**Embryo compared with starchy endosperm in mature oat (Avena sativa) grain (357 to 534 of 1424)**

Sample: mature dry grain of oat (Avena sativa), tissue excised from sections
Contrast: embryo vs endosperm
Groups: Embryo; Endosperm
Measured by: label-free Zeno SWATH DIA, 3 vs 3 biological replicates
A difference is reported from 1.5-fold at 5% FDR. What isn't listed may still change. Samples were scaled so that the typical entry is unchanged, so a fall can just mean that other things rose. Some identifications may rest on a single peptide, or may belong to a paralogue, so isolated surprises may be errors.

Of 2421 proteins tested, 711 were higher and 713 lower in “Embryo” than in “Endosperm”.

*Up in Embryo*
GrpE protein homolog 1, mitochondrial (Mge1) [Q9FLP3] from Arabidopsis thaliana: 5.1x; Trans-cinnamate 4-monooxygenase (CYP73A4) [P48522] from Catharanthus roseus: 5x; Glycine cleavage system H protein 2, mitochondrial (GDH2) [O82179] from Arabidopsis thaliana: 5x; Primary amine oxidase (AMO) [AMO_ARATH]: 4.9x; Citrate synthase, glyoxysomal (CYSZ) [P49299] from Cucurbita maxima: 4.9x; Mitochondrial outer membrane protein porin 2 (VDAC2) [Q6L5I5] from Oryza sativa: 4.9x; NADH dehydrogenase [ubiquinone] 1 alpha subcomplex subunit 13-B (At2g33220) [O49313] from Arabidopsis thaliana: 4.9x; uncharacterized (AVESA.00001b.r3.1Ag0002051) [AVESA.00001b.r3.1Ag0002051.1]: 4.9x; rRNA 2'-O-methyltransferase fibrillarin 1 (FIB1) [Q9FEF8] from Arabidopsis thaliana: 4.9x; Nucleolar protein 56 (NOP56) [Q95K50] from Macaca fascicularis: 4.8x; Heat shock 70 kDa protein, mitochondrial (HSP7M) [Q01899] from Phaseolus vulgaris: 4.8x; La protein 1 (LA1) [Q93ZV7] from Arabidopsis thaliana: 4.8x; Stress-induced-phosphoprotein 1 (stip1) [Q7ZWU1] from Xenopus laevis: 4.8x; Structural maintenance of chromosomes protein 3 (SMC3) [Q56YN8] from Arabidopsis thaliana: 4.8x.
Sorting and assembly machinery component 50 homolog (Samm50) [Q8BGH2] from Mus musculus: 4.7x; Transcription elongation factor SPT6 homolog (SPT6) [A8MS85] from Arabidopsis thaliana: 4.7x; GBF-interacting protein 1 (GIP1) [Q8VZS6] from Arabidopsis thaliana: 4.7x; Probable nucleolar protein 5-2 (NOP5-2) [Q9MAB3] from Arabidopsis thaliana: 4.7x; Replication factor C subunit 2 (RFC2) [Q9FXM3] from Oryza sativa: 4.6x; Transcription initiation factor IIA subunit 2 (TFIIAy) [A2XZI2] from Oryza sativa: 4.6x; Enolase 1 (ENO1) [P26301] from Zea mays: 4.6x; uncharacterized (AVESA.00001b.r3.3Ag0001939) [AVESA.00001b.r3.3Ag0001939.1]: 4.6x; uncharacterized (AVESA.00001b.r3.3Dg0002059) [AVESA.00001b.r3.3Dg0002059.1]: 4.6x; WD repeat-containing protein 43 (Wdr43) [Q6ZQL4] from Mus musculus: 4.6x; Cytochrome b-c1 complex subunit 7 (QCR7) [P48502] from Solanum tuberosum: 4.5x; Replication factor C subunit 4 (RFC4) [Q7XRX1] from Oryza sativa: 4.5x; UPF0047 protein YjbQ (yjbQ) [P0AF49] from Escherichia coli: 4.5x; Cysteine desulfurase, mitochondrial (NIFS1) [O49543] from Arabidopsis thaliana: 4.5x.
Serine/arginine-rich splicing factor RSZ21 (RSZP21) [Q6K4N0] from Oryza sativa: 4.5x; Elongation factor Ts, mitochondrial (EFTS) [Q6ZJS7] from Oryza sativa: 4.5x; Calcium homeostasis endoplasmic reticulum protein (Cherp) [Q8CGZ0] from Mus musculus: 4.4x; Putative phosphatidylglycerol/phosphatidylinositol transfer protein DDB_G0282179 (DDB_G0282179) [Q54SW1] from Dictyostelium discoideum: 4.4x; Ferritin-1, chloroplastic (FER1) [P29036] from Zea mays: 4.4x; Hsp70-binding protein 1 (Hspbp1) [Q99P31] from Mus musculus: 4.3x; NADH dehydrogenase [ubiquinone] 1 alpha subcomplex subunit 2 (At5g47890) [Q9FIJ2] from Arabidopsis thaliana: 4.3x; NADH-cytochrome b5 reductase-like protein (CBR2) [P83291] from Arabidopsis thaliana: 4.3x; uncharacterized (AVESA.00001b.r3.5Ag0000454) [AVESA.00001b.r3.5Ag0000454.1]: 4.3x; Alpha-glucosidase (AGLU) [Q43763] from Hordeum vulgare: 4.3x; NADH dehydrogenase [ubiquinone] 1 alpha subcomplex subunit 9, mitochondrial (At2g20360) [Q9SK66] from Arabidopsis thaliana: 4.3x; ATP-dependent (S)-NAD(P)H-hydrate dehydratase (Sb05g010020) [C5Y210] from Sorghum bicolor: 4.2x; Mitochondrial phosphate carrier protein 3, mitochondrial (MPT3) [Q9FMU6] from Arabidopsis thaliana: 4.2x; Hydroxycinnamoyltransferase 1 (HCT1) [Q0JBZ8] from Oryza sativa: 4.2x.
Mitochondrial import receptor subunit TOM40-1 (TOM40-1) [Q9LHE5] from Arabidopsis thaliana: 4.2x; 3-ketoacyl-CoA thiolase 2, peroxisomal (PED1) [Q56WD9] from Arabidopsis thaliana: 4.2x; Far upstream element-binding protein 2 (Khsrp) [Q3U0V1] from Mus musculus: 4.2x; Acetate--CoA ligase CCL3 (CCL3) [M4IS88] from Humulus lupulus: 4.2x; Protein FATTY ACID EXPORT 3, chloroplastic (FAX3) [Q9ZVH7] from Arabidopsis thaliana: 4.1x; Pumilio homolog 1 (APUM1) [Q9ZW07] from Arabidopsis thaliana: 4.1x; Multiple organellar RNA editing factor 5, chloroplastic/mitochondrial (MORF5) [Q9C7Y2] from Arabidopsis thaliana: 4.1x; Ribosome-recycling factor, chloroplastic (OsI_26546) [A2YMU2] from Oryza sativa: 4.1x; Interferon-related developmental regulator 1 (Ifrd1) [P19182] from Mus musculus: 4x; Chaperonin CPN60-like 2, mitochondrial (At3g13860) [Q93ZM7] from Arabidopsis thaliana: 4x; Probable mitochondrial import inner membrane translocase subunit TIM21 (TIM21) [Q1G3L1] from Arabidopsis thaliana: 4x; Peptidyl-prolyl cis-trans isomerase CYP63 (CYP63) [Q9LY75] from Arabidopsis thaliana: 4x; Dihydrolipoyllysine-residue acetyltransferase component 3 of pyruvate dehydrogenase complex, mitochondrial (At1g54220) [Q5M729] from Arabidopsis thaliana: 4x; Glycolate oxidase 3 (GLO3) [B8AUI3] from Oryza sativa: 4x.
Receptor-like serine/threonine-protein kinase SD1-6 (SD16) [Q9S972] from Arabidopsis thaliana: 4x; Uncharacterized protein MJ1232 (MJ1232) [Q58629] from Methanocaldococcus jannaschii: 4x; Glycerol kinase (GLPK) [Q9M8L4] from Arabidopsis thaliana: 4x; Ubiquinol-cytochrome-c reductase complex assembly factor 1 (uqcc1) [Q9W6I0] from Xenopus laevis: 4x; Non-specific lipid transfer protein-like 1 (LTPL1) [Q6ASY2] from Oryza sativa: 3.9x; FACT complex subunit SPT16 (SPT16) [Q7X923] from Oryza sativa: 3.9x; 26.2 kDa heat shock protein, mitochondrial (HSP26.2) [Q67X83] from Oryza sativa: 3.9x; Phosphoglycerate mutase-like protein 1 (At5g64460) [Q9FGF0] from Arabidopsis thaliana: 3.9x; GEM-like protein 5 (At5g13200) [Q9LYV6] from Arabidopsis thaliana: 3.9x; Catalase isozyme 1 (CAT1) [P55307] from Hordeum vulgare: 3.9x; Cytochrome c oxidase subunit 6b-1 (COX6B-1) [Q9S7L9] from Arabidopsis thaliana: 3.9x; Oxalate--CoA ligase (AAE3) [Q9SMT7] from Arabidopsis thaliana: 3.9x; UDP-glycosyltransferase 72B1 (UGT72B1) [Q9M156] from Arabidopsis thaliana: 3.8x; Nucleolar protein 6 (nol6) [Q6NRY2] from Xenopus laevis: 3.8x.
DNA-directed RNA polymerase II subunit RPB7 (RPB7) [P46279] from Glycine max: 3.8x; Methyl-CpG-binding domain-containing protein 10 (MBD10) [Q9XI36] from Arabidopsis thaliana: 3.8x; uncharacterized (AVESA.00001b.r3.4Dg0001496) [AVESA.00001b.r3.4Dg0001496.1]: 3.8x; NADH-ubiquinone oxidoreductase chain 2 (ND2) [O05000] from Arabidopsis thaliana: 3.7x; Glyoxysomal fatty acid beta-oxidation multifunctional protein MFP-a (MFPA) [O49809] from Brassica napus: 3.7x; Allene oxide synthase 1, chloroplastic (CYP74A1) [Q7Y0C8] from Oryza sativa: 3.7x; ATP synthase subunit gamma, mitochondrial (ATPC) [P26360] from Ipomoea batatas: 3.7x; ATP synthase subunit O, mitochondrial (ATPO) [P22778] from Ipomoea batatas: 3.7x; ATP synthase subunit alpha, mitochondrial (ATPA) [P0C520] from Oryza sativa: 3.7x; WD repeat-containing protein 75 (wdr75) [Q7ZVR1] from Danio rerio: 3.7x; Intermembrane lipid transfer protein vps13A (vps13A) [Q54LB8] from Dictyostelium discoideum: 3.7x; Large ribosomal subunit protein uL13 (rplM) [Q1AU63] from Rubrobacter xylanophilus: 3.6x; Probable splicing factor 3A subunit 1 (At1g14650) [Q8RXF1] from Arabidopsis thaliana: 3.6x; H/ACA ribonucleoprotein complex subunit 4 (CBF5) [Q9LD90] from Arabidopsis thaliana: 3.6x.
Large ribosomal subunit protein P3 (RPP3A) [O24413] from Zea mays: 3.6x; 2-oxoglutarate-dependent dioxygenase 11 (2ODD11) [Q94LP4] from Oryza sativa: 3.6x; Probable mitochondrial import receptor subunit TOM20 (TOM20) [A2WYG9] from Oryza sativa: 3.6x; Intermediate cleaving peptidase 55, mitochondrial (ICP55) [F4HZG9] from Arabidopsis thaliana: 3.6x; Succinate dehydrogenase subunit 5, mitochondrial (SDH5) [Q0JDA2] from Oryza sativa: 3.6x.

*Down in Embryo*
Retrovirus-related Pol polyprotein from transposon TNT 1-94 (POLX) [P10978] from Nicotiana tabacum: 4.9x; Protein MEI2-like 2 (ML2) [Q6ZI17] from Oryza sativa: 4.8x; Metal tolerance protein 7 (MTP7) [Q9LDU0] from Oryza sativa: 4.8x; Calcium-binding protein CBP (CBP) [Q2QY10] from Oryza sativa: 4.8x; Probable inactive purple acid phosphatase 1 (PAP1) [Q9LMX4] from Arabidopsis thaliana: 4.7x; Ras-related protein Rab5A (RAB5A) [Q0ILQ6] from Oryza sativa: 4.7x; 15-cis-phytoene desaturase, chloroplastic/chromoplastic (PDS1) [A2XDA1] from Oryza sativa: 4.7x; uncharacterized (AVESA.00001b.r3.7Dg0000566) [AVESA.00001b.r3.7Dg0000566.1]: 4.7x; Cystathionine beta-lyase, chloroplastic (At3g57050) [P53780] from Arabidopsis thaliana: 4.7x; Pullulanase 1, chloroplastic (PU1) [Q8GTR4] from Arabidopsis thaliana: 4.7x; Hypersensitive-induced response protein-like protein 1 (HIRL1) [Q6L4S3] from Oryza sativa: 4.6x; Glucose-1-phosphate adenylyltransferase large subunit, chloroplastic/amyloplastic (AGP-L) [P12299] from Triticum aestivum: 4.6x; Probable tocopherol O-methyltransferase, chloroplastic (VTE4) [Q6ZIK0] from Oryza sativa: 4.6x; Flavin-containing monooxygenase FMO GS-OX-like 4 (At1g62600) [Q94BV5] from Arabidopsis thaliana: 4.6x; [Acyl-carrier-protein] phosphodiesterase PptH (pptH) [I6YEE1] from Mycobacterium tuberculosis: 4.6x; Probable tocopherol cyclase, chloroplastic (VTE1) [Q6K7V6] from Oryza sativa: 4.6x; Transmembrane emp24 domain-containing protein p24delta3 (At1g09580) [Q6IDL4] from Arabidopsis thaliana: 4.6x.
Acetylornithine aminotransferase, mitochondrial (AG118) [O04866] from Alnus glutinosa: 4.5x; uncharacterized (AVESA.00001b.r3.2Ag0002077) [AVESA.00001b.r3.2Ag0002077.6]: 4.5x; IM30 [IM30_ORYSJ]: 4.5x; Autophagy-related protein 3 (ATG3) [Q0WWQ1] from Arabidopsis thaliana: 4.5x; Homocysteine S-methyltransferase 3 (HMT-3) [Q9FUM8] from Zea mays: 4.4x; Selenium-binding protein 1 (SBP1) [O23264] from Arabidopsis thaliana: 4.4x; D-alanine--D-alanine ligase (ddl) [Q0SNW3] from Borreliella afzelii: 4.4x; Deoxymugineic acid synthase 1-A (DMAS1-A) [W5DYE3] from Triticum aestivum: 4.4x; Cell division protein FtsZ homolog 2-1, chloroplastic (FTSZ2-1) [O82533] from Arabidopsis thaliana: 4.3x; Fructan 6-exohydrolase (6-FEH) [Q2UXF7] from Triticum aestivum: 4.3x; DNA-binding protein S1FA2 (S1FA2) [Q7XLX6] from Oryza sativa: 4.3x; Ubiquitin-conjugating enzyme E2 27 (UBC27) [Q9FI61] from Arabidopsis thaliana: 4.3x; Obtusifoliol 14-alpha demethylase (CYP51) [P93846] from Sorghum bicolor: 4.3x; Beta-glucosidase 8 (BGLU8) [Q75I94] from Oryza sativa: 4.3x; Nucleoside diphosphate kinase 2, chloroplastic (NDPK2) [Q852S5] from Nicotiana tabacum: 4.3x; Glucan endo-1,3-beta-glucosidase 6 (At5g58090) [Q93Z08] from Arabidopsis thaliana: 4.3x; Probable indole-3-pyruvate monooxygenase YUCCA11 (YUC11) [Q9LPL3] from Arabidopsis thaliana: 4.3x.
uncharacterized (AVESA.00001b.r3.1Cg0000398) [AVESA.00001b.r3.1Cg0000398.1]: 4.3x; Actin-depolymerizing factor 2 (ADF2) [Q9AY76] from Oryza sativa: 4.3x; GTP-binding nuclear protein Ran-1 (RAN1) [P41916] from Arabidopsis thaliana: 4.2x; uncharacterized (AVESA.00001b.r3.1Cg0000048) [AVESA.00001b.r3.1Cg0000048.1]: 4.2x; Protein root UVB sensitive 6 (RUS6) [Q93YU2] from Arabidopsis thaliana: 4.2x; uncharacterized (AVESA.00001b.r3.1Dg0003513) [AVESA.00001b.r3.1Dg0003513.1]: 4.2x; ATP-dependent zinc metalloprotease FTSH 9, chloroplastic/mitochondrial (FTSH9) [A2ZVG7] from Oryza sativa: 4.1x; Transaldolase (tal) [B0UV30] from Histophilus somni: 4.1x; Mitogen-activated protein kinase 5 (MPK5) [A2XFC8] from Oryza sativa: 4.1x; Glutamate synthase 1 [NADH], chloroplastic (Os01g0681900) [Q0JKD0] from Oryza sativa: 4.1x; Protein PHOX1 (PHOX1) [F4IRM4] from Arabidopsis thaliana: 4.1x; Osmotin-like protein (OLP1) [Q41350] from Solanum lycopersicum: 4.1x; C2 domain-containing protein At1g53590 (NTMC2T6.1) [Q93XX4] from Arabidopsis thaliana: 4x; Thioredoxin H-type (TRXH) [O64394] from Triticum aestivum: 4x; Nuclear transport factor 2 (NTF2) [Q9XJ54] from Oryza sativa: 4x; uncharacterized (AVESA.00001b.r3.2Dg0003251) [AVESA.00001b.r3.2Dg0003251.1]: 4x; Glutamine--tRNA ligase (SYQ) [P52780] from Lupinus luteus: 4x.
Inositol-3-phosphate synthase (INO1) [O65195] from Hordeum vulgare: 4x; Tripeptidyl-peptidase 2 (TPP2) [Q6ESI7] from Oryza sativa: 4x; Thioredoxin H4-2 (Os05g0169000) [Q0DKF1] from Oryza sativa: 4x; Apoptosis-inducing factor homolog A (aifA) [Q54NS9] from Dictyostelium discoideum: 4x; Fatty-acid-binding protein 1 (FAP1) [Q9M1X2] from Arabidopsis thaliana: 4x; UV-B-induced protein At3g17800, chloroplastic (At3g17800) [Q9LVJ0] from Arabidopsis thaliana: 4x; uncharacterized (AVESA.00001b.r3.6Ag0001020) [AVESA.00001b.r3.6Ag0001020.1]: 3.9x; RuBisCO large subunit-binding protein subunit beta, chloroplastic (RUBB) [P08927] from Pisum sativum: 3.9x; Autophagy-related protein 18a (ATG18A) [Q93VB2] from Arabidopsis thaliana: 3.9x; Formate dehydrogenase, mitochondrial (FDH) [Q9ZRI8] from Hordeum vulgare: 3.9x; Profilin LP04 (OsI_020954) [P83647] from Oryza sativa: 3.8x; DNA replication licensing factor MCM3 homolog 2 (ROA2) [Q9SX04] from Zea mays: 3.8x; Long chain acyl-CoA synthetase 1 (LACS1) [O22898] from Arabidopsis thaliana: 3.8x; uncharacterized (AVESA.00001b.r3.2Dg0002001) [AVESA.00001b.r3.2Dg0002001.1]: 3.8x; Phosphoinositide phospholipase C 2 (PLC2) [Q39033] from Arabidopsis thaliana: 3.7x; SCY1-like protein 2 (Scyl2) [Q8CFE4] from Mus musculus: 3.7x; Oxygen-dependent coproporphyrinogen-III oxidase, chloroplastic (CPX) [Q42840] from Hordeum vulgare: 3.7x.
Mitogen-activated protein kinase 1 (MPK1) [Q84UI5] from Oryza sativa: 3.7x; uncharacterized (AVESA.00001b.r3.1Ag0001714) [AVESA.00001b.r3.1Ag0001714.1]: 3.6x; GDSL esterase/lipase CPRD49 (CPRD49) [Q9SRM5] from Arabidopsis thaliana: 3.6x; Translationally-controlled tumor protein homolog (TCTP) [Q8LRM8] from Triticum aestivum: 3.6x; E3 ubiquitin-protein ligase RGLG3 (RGLG3) [Q8RX26] from Arabidopsis thaliana: 3.6x; Phosphoserine phosphatase, chloroplastic (PSP) [O82796] from Arabidopsis thaliana: 3.6x; Glutathione S-transferase-like protein tpcF (tpcF) [Q4WQZ2] from Aspergillus fumigatus: 3.6x; Transmembrane emp24 domain-containing protein p24delta9 (At1g26690) [Q9LQY3] from Arabidopsis thaliana: 3.6x; Luminal-binding protein 3 (BIPE3) [O24581] from Zea mays: 3.6x; Aromatic aminotransferase ISS1 (ISS1) [Q9C969] from Arabidopsis thaliana: 3.6x; Fructose-bisphosphate aldolase 1, cytoplasmic (FBA1) [P17784] from Oryza sativa: 3.6x; Receptor-like protein 54 (RLP54) [F4KHA2] from Arabidopsis thaliana: 3.5x; Transcription factor LG2 (LG2) [O49067] from Zea mays: 3.5x; Uncharacterized mitochondrial protein AtMg00310 (AtMg00310) [P93295] from Arabidopsis thaliana: 3.5x; DNA damage-repair/toleration protein DRT102 (DRT102) [Q05212] from Arabidopsis thaliana: 3.5x; uncharacterized (AVESA.00001b.r3.7Ag0001589) [AVESA.00001b.r3.7Ag0001589.1]: 3.5x; Phenylalanine--tRNA ligase beta subunit, cytoplasmic (At1g72550) [Q9SGE9] from Arabidopsis thaliana: 3.5x.
Zinc finger CCCH domain-containing protein 12 (Os01g0917400) [Q5JLB5] from Oryza sativa: 3.5x; Aspartate aminotransferase, cytoplasmic (Os01g0760600) [P37833] from Oryza sativa: 3.5x; Protein GrpE {ECO:0000255 (GRPE) [GRPE_THEEB]: 3.5x; Glyoxylate/succinic semialdehyde reductase 1 (GLYR1) [Q9LSV0] from Arabidopsis thaliana: 3.4x.